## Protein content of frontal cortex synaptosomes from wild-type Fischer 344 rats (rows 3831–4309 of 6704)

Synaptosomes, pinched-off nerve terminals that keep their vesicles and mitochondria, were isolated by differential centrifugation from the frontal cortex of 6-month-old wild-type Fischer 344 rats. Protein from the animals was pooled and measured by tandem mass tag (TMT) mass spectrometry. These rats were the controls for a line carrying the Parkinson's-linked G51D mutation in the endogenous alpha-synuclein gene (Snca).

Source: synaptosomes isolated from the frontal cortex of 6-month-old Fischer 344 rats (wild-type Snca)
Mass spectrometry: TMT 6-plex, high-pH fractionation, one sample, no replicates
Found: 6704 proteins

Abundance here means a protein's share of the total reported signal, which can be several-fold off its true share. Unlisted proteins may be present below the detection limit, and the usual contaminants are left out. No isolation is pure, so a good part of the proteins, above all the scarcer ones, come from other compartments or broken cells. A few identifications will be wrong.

Cd151 (CD151 antigen): 43 ppm; Prr7 (Proline-rich protein 7): 43 ppm; Morf4l1 (Mortality factor 4-like protein 1): 43 ppm; Cpped1 (Serine/threonine-protein phosphatase CPPED1): 43 ppm; Slc4a7 (Sodium bicarbonate cotransporter 3): 43 ppm; Synj2bp (Synaptojanin-2-binding protein): 43 ppm; Gabarapl1 (Gamma-aminobutyric acid receptor-associated protein-like 1): 43 ppm; Tmem132e (Transmembrane protein 132E): 43 ppm; Ptpn3 (Tyrosine-protein phosphatase non-receptor type): 43 ppm; Cdk5r2 (Cyclin-dependent kinase 5 regulatory subunit 2): 43 ppm; Eif3m (Eukaryotic translation initiation factor 3 subunit M): 43 ppm; Ppp1r16b (Protein phosphatase 1 regulatory inhibitor subunit 16B): 43 ppm; Asap2 (ArfGAP with SH3 domain, ankyrin repeat and PH domain 2): 43 ppm; Trappc5 (Trafficking protein particle complex subunit 5): 43 ppm; Sf3b2 (Splicing factor 3b, subunit 2): 43 ppm; Trpc6 (Transient receptor potential Ca2+ channel 6B): 43 ppm; Ptk7: 43 ppm; Dync2h1 (Cytoplasmic dynein 2 heavy chain 1): 43 ppm; Nop56 (Nucleolar protein 56): 43 ppm; Ube2r2 (E2 ubiquitin-conjugating enzyme): 43 ppm.
Tsc1 (Hamartin): 43 ppm; Pxk (PX domain-containing protein kinase-like protein): 43 ppm; Mal2 (MAL2A): 43 ppm; Noct (Nocturnin): 43 ppm; Nanp (N-acylneuraminate-9-phosphatase): 43 ppm; Lman1 (Protein ERGIC-53): 43 ppm; Mrpl47: 43 ppm; Cdc37l1 (Hsp90 co-chaperone Cdc37-like 1): 43 ppm; Ube2e1 (Ubiquitin-conjugating enzyme E2E 1): 43 ppm; Rhot2 (Mitochondrial Rho GTPase 2): 43 ppm; Hm13 (MCTS family member 2): 43 ppm; Rbfox1 (RNA binding protein fox-1 homolog): 43 ppm; Gnai3 (Guanine nucleotide-binding protein G(i) subunit alpha-3): 43 ppm; Numb (Protein numb homolog): 43 ppm; Ubtf (Nucleolar transcription factor 1): 43 ppm; Ptbp1 (Polypyrimidine tract-binding protein 1): 43 ppm; Erbb4 (Receptor tyrosine-protein kinase erbB-4): 43 ppm; Rrm1 (Ribonucleoside-diphosphate reductase): 43 ppm; Ccar1 (Cell division cycle and apoptosis regulator protein 1): 43 ppm; Reep6 (Receptor expression-enhancing protein 6): 42 ppm.
Tcea1 (Transcription elongation factor A protein 1): 42 ppm; Kif13b (Kinesin-like protein): 42 ppm; Atp5pf (ATP synthase peripheral stalk subunit F6, mitochondrial): 42 ppm; Fggy (FGGY carbohydrate kinase domain-containing protein): 42 ppm; Ksr2 (Kinase suppressor of ras 2): 42 ppm; Kank2 (KN motif and ankyrin repeat domain-containing protein 2): 42 ppm; Tbc1d8b (TBC1 domain family member 8B): 42 ppm; Elavl3 (ELAV-like protein): 42 ppm; Rfk: 42 ppm; Isoc1 (Isochorismatase domain-containing protein 1): 42 ppm; Ablim3 (Actin binding LIM protein family, member 3): 42 ppm; Lzic (Protein LZIC): 42 ppm; Eif2b4 (Translation initiation factor eIF2B subunit delta): 42 ppm; Nsun4 (5-cytosine rRNA methyltransferase NSUN4): 42 ppm; Tagln (Transgelin): 42 ppm; Fbxl20 (F-box/LRR-repeat protein 20): 42 ppm; Ubxn1 (UBX domain-containing protein 1): 42 ppm; Tcirg1 (V-type proton ATPase subunit a): 42 ppm; Gyg1 (Glycogenin-1): 42 ppm; Fut8 (Alpha-(1,6)-fucosyltransferase): 42 ppm.
Maged2 (Melanoma-associated antigen D1): 42 ppm; Pgs1 (CDP-diacylglycerol--glycerol-3-phosphate 3-phosphatidyltransferase): 42 ppm; Shc2 (SHC-transforming protein 2): 42 ppm; Polr2a (DNA-directed RNA polymerase): 42 ppm; Ube2v2 (Ubiquitin-conjugating enzyme E2 variant 2): 42 ppm; Nt5c1a (5'-nucleotidase, cytosolic IA): 42 ppm; Bub3 (BUB3 mitotic checkpoint protein): 42 ppm; Ca11 (Carbonic anhydrase-related protein 11): 42 ppm; Urod (Uroporphyrinogen decarboxylase): 42 ppm; Mrpl4 (Large ribosomal subunit protein uL4m): 42 ppm; Smyd5 (Protein-lysine N-trimethyltransferase SMYD5): 42 ppm; Nub1 (Negative regulator of ubiquitin-like proteins 1): 42 ppm; Hyi (Hydroxypyruvate isomerase): 42 ppm; Mfsd4a (Major facilitator superfamily domain-containing protein 4A): 42 ppm; Gopc (Golgi-associated PDZ and coiled-coil motif-containing protein): 41 ppm; Xkr4 (XK-related protein 4): 41 ppm; Usp25 (Ubiquitin carboxyl-terminal hydrolase): 41 ppm; Tp53bp2 (Tumor protein p53 binding protein, 2): 41 ppm; Ube2z (Ubiquitin-conjugating enzyme E2 Z): 41 ppm; Spats2 (Spermatogenesis associated, serine-rich 2): 41 ppm.
Psme2 (Proteasome activator complex subunit 2): 41 ppm; Smu1 (WD40 repeat-containing protein SMU1): 41 ppm; Slc39a7 (Zinc transporter SLC39A7): 41 ppm; Afg3l1 (AFG3 (ATPase family gene 3)-like 1): 41 ppm; Syk (Tyrosine-protein kinase SYK): 41 ppm; Hnrnph3 (Heterogeneous nuclear ribonucleoprotein H3): 41 ppm; Smad3 (Mothers against decapentaplegic homolog 3): 41 ppm; Pum1 (Pumilio homolog 1): 41 ppm; Adcy1 (Adenylate cyclase type 1): 41 ppm; Dync1i2 (Cytoplasmic dynein 1 intermediate chain 2): 41 ppm; Psmb8 (Proteasome subunit beta type-8): 41 ppm; Sephs1 (Selenide, water dikinase 1): 41 ppm; Lrba (Lipopolysaccharide-responsive and beige-like anchor protein): 41 ppm; Emc10 (ER membrane protein complex subunit 10): 41 ppm; Prkag1 (5'-AMP-activated protein kinase subunit gamma-1): 41 ppm; Jmy (Junction mediating and regulatory protein, p53 cofactor): 41 ppm; Ube2h (Ubiquitin-conjugating enzyme E2 H): 41 ppm; Cmbl (Carboxymethylenebutenolidase homolog): 41 ppm; Khdrbs1 (KH domain-containing, RNA-binding, signal transduction-associated protein 1): 41 ppm; Spg21 (Maspardin): 41 ppm.
Supt16h (FACT complex subunit): 41 ppm; Omp (Olfactory marker protein): 41 ppm; ND2 (NADH-ubiquinone oxidoreductase chain 2): 41 ppm; Wdr26 (WD repeat-containing protein 26): 41 ppm; Scrg1 (Scrapie-responsive protein 1): 41 ppm; Elmod1 (ELMO domain containing 1): 41 ppm; Brk1 (Protein BRICK1): 41 ppm; Cdh7 (Cadherin-7): 41 ppm; Dhps (Deoxyhypusine synthase): 41 ppm; Mcat (Malonyl-CoA-acyl carrier protein transacylase): 41 ppm; Osbpl7 (Oxysterol-binding protein): 41 ppm; Krit1 (Krev interaction trapped protein 1): 41 ppm; Asb13 (Ankyrin repeat and SOCS box-containing 13): 40 ppm; Gpr89b (G protein-coupled receptor 89B): 40 ppm; Cdh9 (Cadherin 9): 40 ppm; Epb41l4b (Erythrocyte membrane protein band 4.1 like 4B): 40 ppm; Poglut1 (Protein O-glucosyltransferase 1): 40 ppm; Sltm (SAFB-like transcription modulator): 40 ppm; Cnst (Consortin, connexin sorting protein): 40 ppm; Dtx3: 40 ppm.
S100a16: 40 ppm; Mrps36: 40 ppm; G4 (Uncharacterized protein C6orf47 homolog): 40 ppm; Apob (Apolipoprotein B-100): 40 ppm; Rbck1 (RanBP-type and C3HC4-type zinc finger-containing protein 1): 40 ppm; Lpcat1 (Lysophosphatidylcholine acyltransferase 1): 40 ppm; Entpd2 (Ectonucleoside triphosphate diphosphohydrolase 2): 40 ppm; Rab9a (Ras-related protein Rab-9A): 40 ppm; B4galnt1 (Beta-1,4 N-acetylgalactosaminyltransferase 1): 40 ppm; Erbin (Erbb2 interacting protein): 40 ppm; Dvl1 (Segment polarity protein dishevelled homolog DVL-1): 40 ppm; Stk11 (Serine/threonine-protein kinase STK11): 40 ppm; Ipo11: 40 ppm; Tmsb4x (Thymosin beta-4): 40 ppm; Mycbp: 40 ppm; Edc3 (Enhancer of mRNA-decapping protein 3): 40 ppm; Nubp1 (Cytosolic Fe-S cluster assembly factor NUBP1): 40 ppm; Hmgn2 (Non-histone chromosomal protein HMG-17): 40 ppm; Endog: 40 ppm; Arap1 (Arf-GAP with Rho-GAP domain, ANK repeat and PH domain-containing protein 1): 40 ppm.
U2af2 (Splicing factor U2AF subunit): 40 ppm; Snapin (SNARE-associated protein Snapin): 40 ppm; H1-0 (Histone H1.0): 40 ppm; Atp6v1f (V-type proton ATPase subunit F): 40 ppm; Ythdf2 (YTH domain-containing family protein): 40 ppm; Mtr (Methionine synthase): 40 ppm; Keap1 (Kelch-like ECH-associated protein 1): 40 ppm; Mrps7 (Small ribosomal subunit protein uS7m): 40 ppm; C5h8orf34 (Similar to human chromosome 8 open reading frame 34): 40 ppm; Ilf2 (Interleukin enhancer-binding factor 2): 40 ppm; Epha6 (Ephrin type-A receptor 6): 40 ppm; Lyrm4 (LYR motif containing 4): 40 ppm; Sh3rf3 (RING-type E3 ubiquitin transferase): 40 ppm; Snx19 (Sorting nexin 19): 40 ppm; Pex3 (Peroxisomal biogenesis factor 3): 40 ppm; Cdh18 (Cadherin 18): 40 ppm; Plcd3 (Phosphoinositide phospholipase C): 40 ppm; Tp53rkb (non-specific serine/threonine protein kinase): 40 ppm; Gigyf2 (GRB10 interacting GYF protein 2): 40 ppm; Slc6a9 (Sodium- and chloride-dependent glycine transporter 1): 40 ppm.
Snx7 (RCG28719): 40 ppm; Usp45 (Ubiquitin carboxyl-terminal hydrolase): 40 ppm; Ssr4 (Translocon-associated protein subunit delta): 40 ppm; Ppp4r3b (Protein phosphatase 4, regulatory subunit 3B): 40 ppm; Limd2 (LIM domain-containing protein 2): 39 ppm; Cplx1 (Complexin-1): 39 ppm; Bgn (Biglycan): 39 ppm; Ano3 (Anoctamin): 39 ppm; Lamtor1 (Ragulator complex protein LAMTOR1): 39 ppm; Sppl2b (Signal peptide peptidase-like 2B): 39 ppm; Mesd (LRP chaperone MESD): 39 ppm; Cxcl14 (C-X-C motif chemokine 14): 39 ppm; Coq8a (Atypical kinase COQ8A, mitochondrial): 39 ppm; Bud31 (Protein BUD31 homolog): 39 ppm; Ubtd1 (Ubiquitin domain-containing protein 1): 39 ppm; Crabp1 (Cellular retinoic acid-binding protein 1): 39 ppm; Dstyk (Dual serine/threonine and tyrosine protein kinase): 39 ppm; Q71DI1 (Dermcidin): 39 ppm; Chn2 (Beta-chimaerin): 39 ppm; Kcnh3 (Voltage-gated inwardly rectifying potassium channel KCNH3): 39 ppm.
Wwc1 (WW and C2 domain containing 1): 39 ppm; Mrpl3 (Large ribosomal subunit protein uL3m): 39 ppm; Dcc (Netrin receptor DCC): 39 ppm; Suox (Sulfite oxidase, mitochondrial): 39 ppm; Map3k7 (Mitogen-activated protein kinase kinase kinase 7): 39 ppm; Slc30a1 (Proton-coupled zinc antiporter SLC30A1): 39 ppm; Ano10 (Anoctamin): 39 ppm; Slc7a11: 39 ppm; Snrpa1 (Small nuclear ribonucleoprotein polypeptide A'): 39 ppm; H1f2 (H1.2 linker histone, cluster member): 39 ppm; Cndp1 (Beta-Ala-His dipeptidase): 39 ppm; Caskin2 (Caskin-2): 39 ppm; Mthfs (5-formyltetrahydrofolate cyclo-ligase): 39 ppm; Fto (Alpha-ketoglutarate-dependent dioxygenase FTO): 39 ppm; Mindy1 (Ubiquitin carboxyl-terminal hydrolase MINDY-1): 39 ppm; Tmem163 (Transmembrane protein 163): 39 ppm; Sub1 (Activated RNA polymerase II transcriptional coactivator p15): 39 ppm; Mrps6 (Small ribosomal subunit protein bS6m): 39 ppm; Wwc2 (WW and C2 domain containing 2): 39 ppm; Spart (Spartin): 39 ppm.
Snap47 (Synaptosomal-associated protein 47): 39 ppm; Efl1 (Elongation factor-like GTPase 1): 39 ppm; Akt1s1 (AKT1 substrate 1): 39 ppm; Cdc42ep2 (Cdc42 effector protein 2): 39 ppm; Dtnb (Dystrobrevin beta): 39 ppm; Fntb (Protein farnesyltransferase subunit beta): 39 ppm; Nt5m (5',3'-nucleotidase, mitochondrial): 39 ppm; Ttc19 (Tetratricopeptide repeat protein 19, mitochondrial): 39 ppm; Limk1 (LIM domain kinase 1): 39 ppm; Cacna1c (Voltage-dependent L-type calcium channel subunit alpha-1C): 39 ppm; Slc12a4 (Solute carrier family 12 member 4): 39 ppm; Crocc (Ciliary rootlet coiled-coil, rootletin): 38 ppm; Sqstm1 (Sequestosome-1): 38 ppm; Galt (Galactose-1-phosphate uridylyltransferase): 38 ppm; Chst2 (Sulfotransferase): 38 ppm; Nup62 (Nuclear pore glycoprotein p62): 38 ppm; Maea (E3 ubiquitin-protein transferase MAEA): 38 ppm; Glrx5 (Glutaredoxin-related protein 5, mitochondrial): 38 ppm; Ccdc141 (Coiled-coil domain-containing protein 141): 38 ppm; Fhit (Bis(5'-adenosyl)-triphosphatase): 38 ppm.
Mtres1 (Mitochondrial transcription rescue factor 1): 38 ppm; Porcn (Protein-serine O-palmitoleoyltransferase porcupine): 38 ppm; Vps28 (Vacuolar protein sorting-associated protein 28 homolog): 38 ppm; Map3k4 (Mitogen-activated protein kinase kinase kinase 4): 38 ppm; Nrip2: 38 ppm; Spata5 (Katanin p60 ATPase-containing subunit A-like 2): 38 ppm; Pef1 (Peflin): 38 ppm; Ppp6r2 (Protein phosphatase 6, regulatory subunit 2): 38 ppm; Wdr20 (WD repeat-containing protein 20): 38 ppm; Pcyt1b (Choline-phosphate cytidylyltransferase B): 38 ppm; Ermn (Ermin): 38 ppm; Celf5 (CUGBP, Elav-like family member 5): 38 ppm; Guf1 (Translation factor Guf1, mitochondrial): 38 ppm; Mrpl48 (Mitochondrial ribosomal protein L48): 38 ppm; Nedd8 (Ubiquitin-like protein NEDD8): 38 ppm; Vamp4 (Vesicle-associated membrane protein 4): 38 ppm; Fxyd6 (FXYD domain-containing ion transport regulator 6): 38 ppm; Fgd6 (FYVE, RhoGEF and PH domain containing 6): 38 ppm; Slc4a3 (Anion exchange protein 3): 38 ppm; Tubgcp4 (Gamma-tubulin complex component): 38 ppm.
Smchd1 (Structural maintenance of chromosomes flexible hinge domain containing 1): 38 ppm; Myo9b (Unconventional myosin-IXb): 38 ppm; Cog4 (Conserved oligomeric Golgi complex subunit 4): 38 ppm; Timm10 (Mitochondrial import inner membrane translocase subunit Tim10): 38 ppm; Clic4 (Chloride intracellular channel protein 4): 38 ppm; Ece2 (endothelin-converting enzyme 1): 38 ppm; Slc33a1 (Acetyl-coenzyme A transporter 1): 38 ppm; Ublcp1 (Ubiquitin-like domain-containing CTD phosphatase 1): 38 ppm; Pnpla6 (Patatin-like phospholipase domain containing 6): 38 ppm; Svop (Synaptic vesicle 2-related protein): 38 ppm; Pcdh19 (Protocadherin-19): 38 ppm; Cep250 (Centrosomal protein 250): 38 ppm; Jph4 (Junctophilin-4): 38 ppm; Igdcc4 (Immunoglobulin superfamily DCC subclass member 4): 38 ppm; Adrm1 (Proteasomal ubiquitin receptor ADRM1): 38 ppm; Fgfr1op2 (FGFR1 oncogene partner 2 homolog): 38 ppm; Fbxo10 (F-box only protein 10): 38 ppm; Copg1 (Coatomer subunit gamma-1): 38 ppm; Kcnip3 (Calsenilin): 38 ppm; Tnfaip8 (Tumor necrosis factor alpha-induced protein 8): 37 ppm.
C10h17orf75 (Similar to human chromosome 17 open reading frame 75): 37 ppm; Q642A4 (UPF0598 protein C8orf82 homolog): 37 ppm; Lgals1 (Galectin-1): 37 ppm; Gprc5b (G protein-coupled receptor, class C, group 5, member B): 37 ppm; Cacng2 (Voltage-dependent calcium channel gamma-2 subunit): 37 ppm; Larp4b (La ribonucleoprotein 4B): 37 ppm; Ttbk1 (non-specific serine/threonine protein kinase): 37 ppm; Usp54 (Ubiquitin carboxyl-terminal hydrolase 54): 37 ppm; Miga1 (Mitoguardin 1): 37 ppm; Ubr5 (E3 ubiquitin-protein ligase UBR5): 37 ppm; Vgf (Neurosecretory protein VGF): 37 ppm; Nme7 (Nucleoside diphosphate kinase homolog 7): 37 ppm; Stx5 (Syntaxin-5): 37 ppm; Tubb6: 37 ppm; Ift172 (Intraflagellar transport protein 172 homolog): 37 ppm; Commd5 (COMM domain-containing protein 5): 37 ppm; Mbnl1 (Muscleblind-like splicing regulator 1): 37 ppm; Psmb7 (Proteasome subunit beta type-7): 37 ppm; Rgma (Repulsive guidance molecule BMP co-receptor a): 37 ppm; Ccdc124 (Coiled-coil domain containing 124): 37 ppm.
Akt2 (RAC-beta serine/threonine-protein kinase): 37 ppm; Dzip3 (RING-type E3 ubiquitin transferase): 37 ppm; Psme3ip1 (NEFA-interacting nuclear protein NIP30): 37 ppm; Pde4dip (Myomegalin): 37 ppm; Otud7b: 37 ppm; Mtmr7 (Myotubularin related protein 7): 37 ppm; Ndufb8 (NADH dehydrogenase [ubiquinone] 1 beta subcomplex subunit 8, mitochondrial): 37 ppm; Kdsr (3-ketodihydrosphingosine reductase): 37 ppm; Srrt: 37 ppm; Insr (Insulin receptor): 37 ppm; Frmd8 (FERM domain-containing protein 8): 37 ppm; Ccm2 (CCM2 scaffold protein): 37 ppm; Rnf25 (Ring finger protein 25): 37 ppm; Plekhg5 (Pleckstrin homology domain-containing family G member 5): 37 ppm; Samd9l (Sterile alpha motif domain containing 9 like): 37 ppm; Ppm1l: 37 ppm; LOC690871: 37 ppm; Sstr2 (Somatostatin receptor type 2): 37 ppm; Tmem223 (Transmembrane protein 223): 37 ppm; Nsun2 (tRNA (cytosine(34)-C(5))-methyltransferase): 37 ppm.
Rbm17 (Splicing factor 45): 37 ppm; Arg1 (Arginase-1): 37 ppm; Uqcrh (Cytochrome b-c1 complex subunit 6, mitochondrial): 37 ppm; Prpf3 (U4/U6 small nuclear ribonucleoprotein Prp3): 37 ppm; Htr2a (5-hydroxytryptamine receptor 2A): 37 ppm; Hebp2 (Heme-binding protein 2): 37 ppm; Yipf3 (Protein YIPF3): 37 ppm; Abcf1 (ATP-binding cassette sub-family F member 1): 37 ppm; Golga4 (Golgin subfamily A member 4): 37 ppm; Retreg2 (Reticulophagy regulator 2): 37 ppm; Mterf3 (Transcription termination factor 3, mitochondrial): 37 ppm; Chd4 (Chromodomain-helicase-DNA-binding protein 4): 37 ppm; Odr4 (Protein odr-4 homolog): 37 ppm; Smyd3 (Histone-lysine N-methyltransferase SMYD3): 36 ppm; Abhd3 (Phospholipase ABHD3): 36 ppm; Mpp7 (MAGUK p55 subfamily member 7): 36 ppm; Btf3 (Transcription factor BTF3): 36 ppm; Fads6 (Fatty acid desaturase 6): 36 ppm; Nmnat3 (Nicotinamide-nucleotide adenylyltransferase): 36 ppm; Lima1 (LIM domain and actin-binding protein 1): 36 ppm.
Cnpy2 (Canopy FGF signaling regulator 2): 36 ppm; Ppih (Peptidyl-prolyl cis-trans isomerase): 36 ppm; Dpy19l1 (Protein C-mannosyl-transferase DPY19L1): 36 ppm; Slc5a7 (High affinity choline transporter 1): 36 ppm; Nras (GTPase NRas): 36 ppm; Wdsub1 (WD repeat, SAM and U-box domain-containing protein 1): 36 ppm; Txndc17 (Thioredoxin domain-containing protein 17): 36 ppm; Prag1 (Inactive tyrosine-protein kinase PRAG1): 36 ppm; Lrfn2 (Leucine-rich repeat and fibronectin type-III domain-containing protein 2): 36 ppm; Crtc1 (CREB-regulated transcription coactivator 1): 36 ppm; Grik5 (Glutamate receptor ionotropic, kainate 5): 36 ppm; Pex16 (Peroxisomal membrane protein PEX16): 36 ppm; Slc13a3 (Na(+)/dicarboxylate cotransporter 3): 36 ppm; Zdhhc23 (Palmitoyltransferase ZDHHC23): 36 ppm; Mib1 (E3 ubiquitin-protein ligase MIB1): 36 ppm; Gabrd (Gamma-aminobutyric acid receptor subunit delta): 36 ppm; Phyh (Phytanoyl-CoA dioxygenase, peroxisomal): 36 ppm; Pank2 (Pantothenate kinase 2): 36 ppm; Pdzd2 (PDZ domain-containing protein 2): 36 ppm; Slc12a9 (Solute carrier family 12 member 9): 36 ppm.
Hcls1 (Hematopoietic lineage cell-specific protein): 36 ppm; Tnfrsf21 (Tumor necrosis factor receptor superfamily member 21): 36 ppm; Pcbd2 (Thioredoxin domain containing 15): 36 ppm; Abhd4 ((Lyso)-N-acylphosphatidylethanolamine lipase): 36 ppm; Cog3 (Conserved oligomeric Golgi complex subunit 3): 36 ppm; Slit3 (Slit homolog 3 protein): 36 ppm; Stk38l (non-specific serine/threonine protein kinase): 36 ppm; Gng3 (Guanine nucleotide-binding protein subunit gamma): 36 ppm; Stat2 (Signal transducer and activator of transcription): 36 ppm; Vti1a (Vesicle transport through interaction with t-SNAREs homolog 1A): 36 ppm; Tcof1 (Treacle ribosome biogenesis factor 1): 36 ppm; Arpp19 (cAMP-regulated phosphoprotein 19): 36 ppm; Smg5 (Nonsense-mediated mRNA decay factor): 36 ppm; Trappc14 (Trafficking protein particle complex subunit 14): 36 ppm; Bloc1s1 (Biogenesis of lysosome-related organelles complex 1 subunit 1): 36 ppm; Pcna (Proliferating cell nuclear antigen): 36 ppm; Rrn3 (Rrn3 protein): 36 ppm; Tmeff2 (Transmembrane protein with EGF-like and two follistatin-like domains 2): 36 ppm; Fbxo22 (F-box protein 22): 36 ppm; Dhrs4 (Dehydrogenase/reductase SDR family member 4): 36 ppm.
Pcdh11x: 36 ppm; Fhip2b (FHF complex subunit HOOK interacting protein 2B): 36 ppm; Rtca (RNA 3'-terminal phosphate cyclase): 36 ppm; Cfap36 (Cilia- and flagella-associated protein 36): 35 ppm; L3hypdh: 35 ppm; Gtf2f2 (General transcription factor IIF subunit 2): 35 ppm; Pld1 (Phospholipase D1): 35 ppm; Ift74 (Intraflagellar transport 74): 35 ppm; Ric8b (Chaperone Ric-8B): 35 ppm; Nsmf (NMDA receptor synaptonuclear signaling and neuronal migration factor): 35 ppm; Snrpc (U1 small nuclear ribonucleoprotein C): 35 ppm; Adcyap1 (Pituitary adenylate cyclase-activating polypeptide): 35 ppm; Nup54 (Nuclear pore complex protein Nup54): 35 ppm; Amot (Angiomotin): 35 ppm; Mrm1 (rRNA methyltransferase 1, mitochondrial): 35 ppm; Gpr37 (Prosaposin receptor GPR37): 35 ppm; Syt13 (Synaptotagmin-13): 35 ppm; Fermt3 (FERM domain containing kindlin 3): 35 ppm; Tyk2 (Tyrosine-protein kinase): 35 ppm; Tesc (Calcineurin B homologous protein 3): 35 ppm.
Lyrm7 (Complex III assembly factor LYRM7): 35 ppm; Csnk1g1 (Casein kinase I isoform gamma-1): 35 ppm; Mrpl43 (Large ribosomal subunit protein mL43): 35 ppm; Minpp1 (Multiple inositol polyphosphate phosphatase 1): 35 ppm; Spata13 (Spermatogenesis associated 13): 35 ppm; Pcdh8 (Protocadherin-8): 35 ppm; Adcy3 (Adenylate cyclase type 3): 35 ppm; Fau (Small ribosomal subunit protein eS30): 35 ppm; Ago1 (Protein argonaute): 35 ppm; Sorcs3 (VPS10 domain-containing receptor SorCS3): 35 ppm; Alg5: 35 ppm; Sts (Steryl-sulfatase): 35 ppm; Mmp17 (Matrix metallopeptidase 17): 35 ppm; Slc25a53 (Mcart1l protein): 35 ppm; Tbc1d7 (TBC1 domain family member 7): 35 ppm; Rmdn2 (Regulator of microtubule dynamics protein 2): 35 ppm; Dnajc2 (DnaJ homolog subfamily C member 2): 35 ppm; Fbxo27 (RGD1563982 protein): 35 ppm; Selenoo (Selenoprotein O): 35 ppm; Wsb2 (WD repeat and SOCS box-containing protein 2): 35 ppm.
Selenof (Selenoprotein F): 35 ppm; Map2k3 (mitogen-activated protein kinase kinase): 35 ppm; Aqp1 (Aquaporin-1): 35 ppm; Glce (heparosan-N-sulfate-glucuronate 5-epimerase): 35 ppm; Jakmip2 (Janus kinase and microtubule interacting protein 2): 35 ppm; Mecp2 (Methyl-CpG-binding protein 2): 35 ppm; Golga7 (Golgin subfamily A member 7): 34 ppm; Tbc1d15 (TBC1 domain family, member 15): 34 ppm; Mon1a (Vacuolar fusion protein MON1 homolog): 34 ppm; Ubfd1 (Ubiquitin domain-containing protein UBFD1): 34 ppm; Slc20a1 (Sodium-dependent phosphate transporter 1): 34 ppm; Papss1 (Bifunctional 3'-phosphoadenosine 5'-phosphosulfate synthase 1): 34 ppm; Psmb6 (Proteasome subunit beta type-6): 34 ppm; Cbx3 (Chromobox 3): 34 ppm; Zdhhc5 (Palmitoyltransferase ZDHHC5): 34 ppm; Mfsd1 (Lysosomal dipeptide transporter MFSD1): 34 ppm; Parvb (Parvin, beta): 34 ppm; Ddrgk1 (DDRGK domain-containing protein 1): 34 ppm; Oxa1l (OXA1L, mitochondrial inner membrane protein): 34 ppm; Gdpd2 (Glycerophosphodiester phosphodiesterase domain containing 2): 34 ppm.
Mterf2 (Transcription termination factor 2, mitochondrial): 34 ppm; Flrt3 (Leucine-rich repeat transmembrane protein FLRT3): 34 ppm; Pcmtd1 (Protein-L-isoaspartate O-methyltransferase domain-containing protein 1): 34 ppm; Arih2 (E3 ubiquitin-protein ligase ARIH2): 34 ppm; Armc6 (Armadillo repeat containing 6): 34 ppm; Unc5b (Netrin receptor UNC5B): 34 ppm; Arsa (Arylsulfatase A): 34 ppm; Pcdhga8 (Protocadherin gamma a8): 34 ppm; Prpf38b (Pre-mRNA-splicing factor 38B): 34 ppm; Cyth3 (Cytohesin-3): 34 ppm; Tmpo (Lamina-associated polypeptide 2, isoform beta): 34 ppm; Coq4 (Ubiquinone biosynthesis protein COQ4 homolog, mitochondrial): 34 ppm; Cwf19l1 (CWF19-like protein 1): 34 ppm; Sphk2: 34 ppm; Mvd (Diphosphomevalonate decarboxylase): 34 ppm; Capn1 (Calpain-1 catalytic subunit): 34 ppm; Tmem41b (Transmembrane protein 41B): 34 ppm; Gabrb1 (Gamma-aminobutyric acid receptor subunit beta-1): 34 ppm; Map3k9 (Mitogen-activated protein kinase kinase kinase): 34 ppm; Aagab (Alpha- and gamma-adaptin-binding protein p34): 34 ppm.
Nhlrc3 (NHL repeat containing 3): 34 ppm; Usp10 (Ubiquitin carboxyl-terminal hydrolase 10): 34 ppm; Nufip2 (Nuclear FMR1 interacting protein 2): 34 ppm; Sytl5 (Synaptotagmin-like protein 5): 34 ppm; Fbxo7 (F-box only protein 7): 34 ppm; Diaph2 (Diaphanous-related formin 2): 34 ppm; Ergic3 (Endoplasmic reticulum-Golgi intermediate compartment protein): 34 ppm; Mtap (S-methyl-5-thioadenosine phosphorylase): 34 ppm; Mkrn2 (E3 ubiquitin-protein ligase makorin-2): 34 ppm; Kcnj4 (Inward rectifier potassium channel 4): 34 ppm; Sema6d (Semaphorin-6D): 34 ppm; Nup214 (Nucleoporin 214): 34 ppm; Etnk1 (ethanolamine kinase): 34 ppm; Lman2l (Lectin, mannose-binding 2-like): 34 ppm; Ppp2r2c (Serine/threonine-protein phosphatase 2A 55 kDa regulatory subunit B gamma isoform): 34 ppm; Mybbp1a (Myb-binding protein 1A): 34 ppm; Nherf2 (Na(+)/H(+) exchange regulatory cofactor NHE-RF2): 34 ppm; Shisa4 (Proline rich membrane protein): 34 ppm; Tmem62 (Transmembrane protein 62): 34 ppm; Spred1: 34 ppm.
Slc7a2 (Cationic amino acid transporter 2): 33 ppm; Tmem38a (Trimeric intracellular cation channel type A): 33 ppm; Cracd (Capping protein inhibiting regulator of actin dynamics): 33 ppm; Tfcp2 (Transcription factor CP2): 33 ppm; Sqle (Squalene monooxygenase): 33 ppm; Slc25a35: 33 ppm; Tspyl4: 33 ppm; Sh2d5: 33 ppm; Slc23a2 (Solute carrier family 23 member 2): 33 ppm; Mrps12 (Small ribosomal subunit protein uS12m): 33 ppm; Itih1 (Inter-alpha-trypsin inhibitor heavy chain H1): 33 ppm; Ppp1r14a (Protein phosphatase 1 regulatory subunit 14A): 33 ppm; Ift22 (Intraflagellar transport protein 22 homolog): 33 ppm; Stn1 (CST complex subunit STN1): 33 ppm; Casp3 (Caspase-3): 33 ppm; C2h3orf33 (RGD1565059 protein): 33 ppm; Cdkn2aip (CDKN2A-interacting protein): 33 ppm; Ano8 (Anoctamin): 33 ppm; Mcee (Methylmalonyl CoA epimerase): 33 ppm.